== GTPase Der (der), Pseudomonas putida ==

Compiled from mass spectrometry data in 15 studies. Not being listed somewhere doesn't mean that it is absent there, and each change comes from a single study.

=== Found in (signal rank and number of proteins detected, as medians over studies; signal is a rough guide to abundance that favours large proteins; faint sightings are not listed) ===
• cultured cells: rank 420 of 2000 (15 studies, middle half 380 to 480)

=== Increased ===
• Pseudomonas putida KT2440 engineered strain 2595; 48 h vs 8 h in deepwell plates: 1.5-fold (n=3)

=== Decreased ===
• Pseudomonas putida KT2440 cells in early exponential growth; 30 mM NaF vs no NaF in PP_3125 deletion: 1.6-fold (n=3)
• Pseudomonas putida KT2440 cells in early exponential growth; 0.2 mM NaF vs no NaF in crcB deletion: 1.6-fold (n=3)